TG 18:1_20:4_24:0

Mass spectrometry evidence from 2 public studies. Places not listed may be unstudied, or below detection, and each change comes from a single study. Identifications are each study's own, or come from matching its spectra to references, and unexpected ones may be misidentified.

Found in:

Angus cells (Canis lupus familiaris) — 1 study
C2 cells (Canis lupus familiaris) — 1 study
CMT12 cells (Canis lupus familiaris) — 1 study
CMT27 cells (Canis lupus familiaris) — 1 study
blood plasma (Mus musculus) — 1 study